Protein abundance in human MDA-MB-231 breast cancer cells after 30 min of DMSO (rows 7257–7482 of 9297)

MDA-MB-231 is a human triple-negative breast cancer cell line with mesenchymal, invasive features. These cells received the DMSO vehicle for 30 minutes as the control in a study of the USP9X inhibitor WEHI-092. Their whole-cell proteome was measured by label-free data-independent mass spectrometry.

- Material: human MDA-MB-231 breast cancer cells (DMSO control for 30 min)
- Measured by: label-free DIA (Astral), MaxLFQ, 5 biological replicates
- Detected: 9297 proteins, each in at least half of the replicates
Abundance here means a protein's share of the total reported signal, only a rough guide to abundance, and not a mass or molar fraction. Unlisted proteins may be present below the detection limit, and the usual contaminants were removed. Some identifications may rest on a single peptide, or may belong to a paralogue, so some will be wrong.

7257. Nuclear distribution protein nudE-like 1 (NDEL1)	3 ppm
7258. Aldehyde dehydrogenase family 3 member B1 (ALDH3B1)	2.9 ppm
7259. Myogenesis-regulating glycosidase (MYORG)	2.9 ppm
7260. Protein SREK1IP1 (SREK1IP1)	2.9 ppm
7261. CREB-binding protein (CREBBP)	2.9 ppm
7262. Protein lin-37 homolog (LIN37)	2.9 ppm
7263. Ubiquitin thioesterase OTU1 (YOD1)	2.9 ppm
7264. Large ribosomal subunit protein mL52 (MRPL52)	2.9 ppm, seen in 4 of 5
7265. E3 SUMO-protein ligase PIAS1 (PIAS1)	2.9 ppm
7266. Inhibitor of growth protein 4 (ING4)	2.9 ppm, seen in 4 of 5
7267. Clusterin-associated protein 1 (CLUAP1)	2.9 ppm
7268. Eukaryotic translation initiation factor 2-alpha kinase 3 (EIF2AK3)	2.9 ppm
7269. Rotatin (RTTN)	2.9 ppm
7270. Eukaryotic translation initiation factor 2-alpha kinase 1 (EIF2AK1)	2.9 ppm
7271. UL16-binding protein 3 (ULBP3)	2.9 ppm
7272. Caspase-1 (CASP1)	2.9 ppm, seen in 4 of 5
7273. Bcl-2-like protein 2 (BCL2L2)	2.9 ppm
7274. Methionyl-tRNA formyltransferase, mitochondrial (MTFMT)	2.9 ppm
7275. Pleckstrin homology domain-containing family A member 3 (PLEKHA3)	2.9 ppm
7276. Mediator of RNA polymerase II transcription subunit 13-like (MED13L)	2.9 ppm
7277. KAT8 regulatory NSL complex subunit 2 (KANSL2)	2.9 ppm
7278. Programmed cell death protein 7 (PDCD7)	2.9 ppm
7279. ADP-ribosylation factor-like protein 13B (ARL13B)	2.9 ppm
7280. Protein SERAC1 (SERAC1)	2.9 ppm
7281. Sentrin-specific protease 5 (SENP5)	2.9 ppm
7282. B-cell CLL/lymphoma 7 protein family member A (BCL7A)	2.9 ppm
7283. Thiamine-triphosphatase (THTPA)	2.9 ppm
7284. Neuron navigator 2 (NAV2)	2.9 ppm
7285. Required for meiotic nuclear division protein 1 homolog (RMND1)	2.9 ppm
7286. Protein adenylyltransferase SelO, mitochondrial (SELENOO)	2.9 ppm
7287. Teneurin-3 (TENM3)	2.9 ppm
7288. NADPH-dependent 3-demethoxyubiquinone 3-hydroxylase, mitochondrial (COQ7)	2.9 ppm
7289. Glycoprotein endo-alpha-1,2-mannosidase (MANEA)	2.9 ppm
7290. Ubiquitin carboxyl-terminal hydrolase 46 (USP46)	2.9 ppm
7291. Ganglioside-induced differentiation-associated protein 1 (GDAP1)	2.9 ppm
7292. WD repeat-containing protein 25 (WDR25)	2.9 ppm
7293. KICSTOR complex protein ITFG2 (ITFG2)	2.9 ppm
7294. Twinkle mtDNA helicase (TWNK)	2.9 ppm
7295. Adenylate cyclase type 9 (ADCY9)	2.9 ppm
7296. Zinc finger protein with KRAB and SCAN domains 4 (ZKSCAN4)	2.9 ppm
7297. Chondroitin sulfate N-acetylgalactosaminyltransferase 2 (CSGALNACT2)	2.9 ppm
7298. GA-binding protein subunit beta-1 (GABPB1)	2.9 ppm
7299. FMR1-interacting protein NUFIP1 (NUFIP1)	2.9 ppm
7300. Phosphofurin acidic cluster sorting protein 2 (PACS2)	2.9 ppm
7301. UDP-galactose translocator (SLC35A2)	2.9 ppm
7302. N-acetyltransferase ESCO2 (ESCO2)	2.9 ppm
7303. Host cell factor 2 (HCFC2)	2.8 ppm
7304. Coiled-coil domain-containing protein 174 (CCDC174)	2.8 ppm
7305. Oxidoreductase-like domain-containing protein 1 (OXLD1)	2.8 ppm
7306. Succinate dehydrogenase assembly factor 3, mitochondrial (SDHAF3)	2.8 ppm, seen in 4 of 5
7307. Leucine-zipper-like transcriptional regulator 1 (LZTR1)	2.8 ppm
7308. Apoptosis-stimulating of p53 protein 1 (PPP1R13B)	2.8 ppm
7309. E3 ubiquitin-protein ligase MARCHF6 (MARCHF6)	2.8 ppm
7310. Protein bicaudal D homolog 1 (BICD1)	2.8 ppm
7311. Caspase-9 (CASP9)	2.8 ppm
7312. Ataxin-7-like protein 3 (ATXN7L3)	2.8 ppm
7313. Fibroblast growth factor receptor 1 (FGFR1)	2.8 ppm
7314. GrpE protein homolog 2, mitochondrial (GRPEL2)	2.8 ppm
7315. F-box/LRR-repeat protein 17 (FBXL17)	2.8 ppm
7316. Bombesin receptor-activated protein C6orf89 (C6orf89)	2.8 ppm
7317. DNA dC->dU-editing enzyme APOBEC-3D (APOBEC3D)	2.8 ppm, seen in 4 of 5
7318. LINE-1 retrotransposable element ORF1 protein (L1RE1)	2.8 ppm
7319. Transcription elongation factor A protein 2 (TCEA2)	2.8 ppm
7320. G protein-regulated inducer of neurite outgrowth 1 (GPRIN1)	2.8 ppm
7321. NBPF family member NBPF1 (NBPF1)	2.8 ppm
7322. U6 snRNA (guanine-N(2))-methyltransferase THUMPD2 (THUMPD2)	2.8 ppm
7323. Zinc finger protein 740 (ZNF740)	2.8 ppm
7324. Polycomb group RING finger protein 6 (PCGF6)	2.8 ppm
7325. Carbohydrate sulfotransferase 3 (CHST3)	2.8 ppm
7326. Protein PMS2CL (PMS2CL)	2.8 ppm
7327. E3 ubiquitin-protein ligase RNFT1 (RNFT1)	2.8 ppm
7328. Ubiquitin carboxyl-terminal hydrolase 30 (USP30)	2.8 ppm
7329. Sentrin-specific protease 1 (SENP1)	2.8 ppm
7330. Zinc finger HIT domain-containing protein 1 (ZNHIT1)	2.8 ppm
7331. SCL-interrupting locus protein (STIL)	2.8 ppm
7332. Spermatogenesis-associated protein 33 (SPATA33)	2.8 ppm
7333. Coiled-coil domain-containing protein 66 (CCDC66)	2.8 ppm, seen in 3 of 5
7334. Casein kinase I isoform gamma-2 (CSNK1G2)	2.8 ppm
7335. Tetratricopeptide repeat protein 39B (TTC39B)	2.8 ppm
7336. Dol-P-Glc:Glc(2)Man(9)GlcNAc(2)-PP-Dol alpha-1,2-glucosyltransferase (ALG10B)	2.8 ppm
7337. Ribonuclease H1 (RNASEH1)	2.8 ppm
7338. Zinc finger and BTB domain-containing protein 21 (ZBTB21)	2.8 ppm
7339. Leptin receptor overlapping transcript-like 1 (LEPROTL1)	2.8 ppm
7340. Protein FAM168A (FAM168A)	2.8 ppm
7341. Breast cancer metastasis-suppressor 1-like protein (BRMS1L)	2.8 ppm
7342. Tissue factor pathway inhibitor (TFPI)	2.8 ppm
7343. Nuclear factor 1 B-type (NFIB)	2.8 ppm
7344. Sorting nexin-19 (SNX19)	2.8 ppm
7345. Golgin-45 (BLZF1)	2.8 ppm
7346. Limb region 1 protein homolog (LMBR1)	2.7 ppm
7347. Mitochondrial fission regulator 1 (MTFR1)	2.7 ppm
7348. MAGUK p55 subfamily member 7 (MPP7)	2.7 ppm
7349. Transcription initiation factor TFIID subunit 12 (TAF12)	2.7 ppm
7350. NUAK family SNF1-like kinase 1 (NUAK1)	2.7 ppm
7351. Homeobox protein SIX1 (SIX1)	2.7 ppm
7352. tRNA (adenine(37)-N6)-methyltransferase (TRMO)	2.7 ppm
7353. Zinc finger FYVE domain-containing protein 9 (ZFYVE9)	2.7 ppm
7354. Secretion-regulating guanine nucleotide exchange factor (SERGEF)	2.7 ppm
7355. Disco-interacting protein 2 homolog C (DIP2C)	2.7 ppm
7356. BTB/POZ domain-containing protein KCTD21 (KCTD21)	2.7 ppm
7357. Ankyrin repeat domain-containing protein 40 (ANKRD40)	2.7 ppm
7358. TBC1 domain family member 12 (TBC1D12)	2.7 ppm
7359. CDC42 small effector protein 2 (CDC42SE2)	2.7 ppm
7360. MAP kinase-activated protein kinase 5 (MAPKAPK5)	2.7 ppm
7361. Activin receptor type-1 (ACVR1)	2.7 ppm
7362. B-cell CLL/lymphoma 9 protein (BCL9)	2.7 ppm
7363. EGF-containing fibulin-like extracellular matrix protein 1 (EFEMP1)	2.7 ppm
7364. Lysosomal thioesterase PPT2 (PPT2)	2.7 ppm
7365. Probable thioesterase PNKD (PNKD)	2.7 ppm
7366. Protein jagged-1 (JAG1)	2.7 ppm
7367. Brefeldin A-inhibited guanine nucleotide-exchange protein 3 (ARFGEF3)	2.7 ppm
7368. Ras and Rab interactor 3 (RIN3)	2.7 ppm
7369. Centrosomal protein POC5 (POC5)	2.7 ppm
7370. ATP-dependent translocase ABCB1 (ABCB1)	2.7 ppm, seen in 3 of 5
7371. Vasculin-like protein 1 (GPBP1L1)	2.7 ppm
7372. Cysteine and glycine-rich protein 3 (CSRP3)	2.7 ppm, seen in 4 of 5
7373. Hyaluronan mediated motility receptor (HMMR)	2.7 ppm
7374. Matrilin-2 (MATN2)	2.7 ppm
7375. LIM domain kinase 2 (LIMK2)	2.7 ppm
7376. Tubby-related protein 3 (TULP3)	2.7 ppm
7377. Serine/threonine-protein kinase PAK 6 (PAK6)	2.7 ppm
7378. Tetratricopeptide repeat protein 31 (TTC31)	2.7 ppm
7379. E3 ubiquitin ligase RNF121 (RNF121)	2.7 ppm
7380. Rho GTPase-activating protein 19 (ARHGAP19)	2.7 ppm
7381. Centromere protein S (CENPS)	2.7 ppm
7382. Speckle-type POZ protein (SPOP)	2.7 ppm
7383. DENN domain-containing protein 4B (DENND4B)	2.7 ppm
7384. Coiled-coil domain-containing protein 28A (CCDC28A)	2.7 ppm
7385. Pyridine nucleotide-disulfide oxidoreductase domain-containing protein 1 (PYROXD1)	2.7 ppm
7386. Zinc finger protein 131 (ZNF131)	2.7 ppm
7387. GPN-loop GTPase 2 (GPN2)	2.6 ppm
7388. Collagen alpha-2(IX) chain (COL9A2)	2.6 ppm
7389. Maturin (MTURN)	2.6 ppm, seen in 4 of 5
7390. Lysophosphatidic acid receptor 1 (LPAR1)	2.6 ppm
7391. Mitochondrial thiamine pyrophosphate carrier (SLC25A19)	2.6 ppm
7392. AP-4 complex accessory subunit Tepsin (TEPSIN)	2.6 ppm
7393. Diphosphoinositol polyphosphate phosphohydrolase NUDT4B (NUDT4B)	2.6 ppm, seen in 3 of 5
7394. Ataxin-1-like (ATXN1L)	2.6 ppm
7395. Cell adhesion molecule 4 (CADM4)	2.6 ppm, seen in 4 of 5
7396. FYVE, RhoGEF and PH domain-containing protein 6 (FGD6)	2.6 ppm
7397. Serine/threonine-protein kinase Nek4 (NEK4)	2.6 ppm
7398. Ras association domain-containing protein 1 (RASSF1)	2.6 ppm
7399. Caspase-10 (CASP10)	2.6 ppm
7400. Dual specificity mitogen-activated protein kinase kinase 5 (MAP2K5)	2.6 ppm
7401. N-acetylgalactosamine-6-sulfatase (GALNS)	2.6 ppm
7402. Protein HEXIM2 (HEXIM2)	2.6 ppm
7403. Membrane-associated guanylate kinase, WW and PDZ domain-containing protein 3 (MAGI3)	2.6 ppm
7404. DNA-directed RNA polymerase III subunit RPC8 (POLR3H)	2.6 ppm
7405. Metal-response element-binding transcription factor 2 (MTF2)	2.6 ppm
7406. Josephin-1 (JOSD1)	2.6 ppm
7407. Transmembrane protein 120B (TMEM120B)	2.6 ppm
7408. Thioredoxin-like protein 4B (TXNL4B)	2.6 ppm
7409. Ectonucleoside triphosphate diphosphohydrolase 6 (ENTPD6)	2.6 ppm
7410. Sodium channel modifier 1 (SCNM1)	2.6 ppm
7411. LIM domain-binding protein 1 (LDB1)	2.6 ppm
7412. Coiled-coil domain-containing protein 149 (CCDC149)	2.6 ppm
7413. Diacylglycerol kinase theta (DGKQ)	2.6 ppm
7414. Pecanex-like protein 3 (PCNX3)	2.6 ppm
7415. UPF0561 protein C2orf68 (C2orf68)	2.6 ppm
7416. 2-(3-amino-3-carboxypropyl)histidine synthase subunit 1 (DPH1)	2.6 ppm
7417. Jerky protein homolog-like (JRKL)	2.6 ppm
7418. SH2 domain-containing protein 3A (SH2D3A)	2.6 ppm, seen in 4 of 5
7419. Zinc finger protein 574 (ZNF574)	2.6 ppm
7420. Cyclic AMP-responsive element-binding protein 3-like protein 2 (CREB3L2)	2.6 ppm
7421. Ketohexokinase (KHK)	2.6 ppm
7422. PRKCA-binding protein (PICK1)	2.6 ppm
7423. NF-kappa-B inhibitor-interacting Ras-like protein 1 (NKIRAS1)	2.6 ppm
7424. Nuclear protein AMMECR1 (AMMECR1)	2.6 ppm
7425. Tripartite motif-containing protein 14 (TRIM14)	2.6 ppm
7426. Transmembrane protein 208 (TMEM208)	2.6 ppm
7427. Activating molecule in BECN1-regulated autophagy protein 1 (AMBRA1)	2.6 ppm
7428. Beta-secretase 2 (BACE2)	2.6 ppm
7429. FHF complex subunit HOOK-interacting protein 2B (FHIP2B)	2.6 ppm
7430. Nucleolar protein 4-like (NOL4L)	2.6 ppm
7431. C2 domain-containing protein 3 (C2CD3)	2.6 ppm
7432. E3 ubiquitin-protein ligase TRAF7 (TRAF7)	2.6 ppm
7433. Trinucleotide repeat-containing gene 6C protein (TNRC6C)	2.6 ppm
7434. Granule associated Rac and RHOG effector protein 1 (GARRE1)	2.6 ppm
7435. Ankyrin repeat domain-containing protein 13C (ANKRD13C)	2.6 ppm
7436. BEN domain-containing protein 7 (BEND7)	2.5 ppm
7437. Zinc finger CCHC domain-containing protein 7 (ZCCHC7)	2.5 ppm
7438. GRB2-associated-binding protein 1 (GAB1)	2.5 ppm
7439. Mineralocorticoid receptor (NR3C2)	2.5 ppm, seen in 4 of 5
7440. Calcineurin-binding protein cabin-1 (CABIN1)	2.5 ppm
7441. DnaJ homolog subfamily C member 15 (DNAJC15)	2.5 ppm
7442. Cullin-9 (CUL9)	2.5 ppm
7443. Lethal(3)malignant brain tumor-like protein 2 (L3MBTL2)	2.5 ppm
7444. Zinc finger protein 580 (ZNF580)	2.5 ppm
7445. RNA polymerase II elongation factor ELL (ELL)	2.5 ppm
7446. Vasculin (GPBP1)	2.5 ppm
7447. DCN1-like protein 4 (DCUN1D4)	2.5 ppm
7448. tRNA-splicing endonuclease subunit Sen2 (TSEN2)	2.5 ppm
7449. Glycoprotein integral membrane protein 1 (GINM1)	2.5 ppm
7450. Uncharacterized protein C1orf21 (C1orf21)	2.5 ppm
7451. Store-operated calcium entry-associated regulatory factor (SARAF)	2.5 ppm
7452. Serine/threonine-protein kinase WNK3 (WNK3)	2.5 ppm
7453. Fanconi anemia core complex-associated protein 100 (FAAP100)	2.5 ppm
7454. Nuclear receptor coactivator 2 (NCOA2)	2.5 ppm
7455. Peroxisomal membrane protein PMP34 (SLC25A17)	2.5 ppm
7456. Noggin (NOG)	2.5 ppm, seen in 3 of 5
7457. Cytochrome b-245 light chain (CYBA)	2.5 ppm
7458. Ribitol 5-phosphate transferase FKRP (FKRP)	2.5 ppm
7459. rRNA N(6)-adenosine-methyltransferase ZCCHC4 (ZCCHC4)	2.5 ppm
7460. Calcium/calmodulin-dependent protein kinase kinase 1 (CAMKK1)	2.5 ppm
7461. Cell cycle checkpoint control protein RAD9A (RAD9A)	2.5 ppm
7462. Semaphorin-3A (SEMA3A)	2.5 ppm
7463. Armadillo repeat-containing X-linked protein 5 (ARMCX5)	2.5 ppm
7464. Tumor suppressor candidate gene 1 protein (TUSC1)	2.5 ppm
7465. Serine/threonine-protein kinase 33 (STK33)	2.5 ppm
7466. Interleukin-17 receptor A (IL17RA)	2.5 ppm
7467. Transmembrane and coiled-coil domain-containing protein 6 (TMCO6)	2.5 ppm
7468. Rho guanine nucleotide exchange factor 26 (ARHGEF26)	2.5 ppm
7469. DNA polymerase delta subunit 4 (POLD4)	2.5 ppm
7470. Alpha/beta hydrolase domain-containing protein 17C (ABHD17C)	2.5 ppm
7471. Large neutral amino acids transporter small subunit 3 (SLC43A1)	2.5 ppm
7472. GRAM domain-containing protein 4 (GRAMD4)	2.5 ppm
7473. Ral GTPase-activating protein subunit alpha-2 (RALGAPA2)	2.5 ppm
7474. F-box only protein 38 (FBXO38)	2.5 ppm
7475. Pleckstrin homology domain-containing family A member 8 (PLEKHA8)	2.5 ppm
7476. Inositol-trisphosphate 3-kinase C (ITPKC)	2.5 ppm
7477. Hypoxia-inducible factor 1-alpha (HIF1A)	2.5 ppm
7478. EF-hand calcium-binding domain-containing protein 7 (EFCAB7)	2.5 ppm
7479. Zinc finger protein 280D (ZNF280D)	2.5 ppm
7480. TCF3 fusion partner (TFPT)	2.5 ppm
7481. Protein Tob2 (TOB2)	2.5 ppm, seen in 3 of 5
7482. Probable ATP-dependent RNA helicase DHX34 (DHX34)	2.5 ppm